## Zymomonas mobilis Cobaltochelatase subunit CobS (ZMO1544)

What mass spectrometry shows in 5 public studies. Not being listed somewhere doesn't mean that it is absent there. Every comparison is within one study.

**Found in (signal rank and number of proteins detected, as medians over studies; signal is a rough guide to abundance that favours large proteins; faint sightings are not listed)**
  cultured cells	#300 of 1500 (5 studies, 230 to 370)

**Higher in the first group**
  Zymomonas mobilis ZM4 cells grown in rich medium with glucose | aerobic vs anaerobic growth, rich medium, stationary phase | 2-fold (n=3)
  Zymomonas mobilis ZM4 cultures grown anaerobically | 0.15 M isobutanol vs untreated minimal medium | 2-fold (n=4)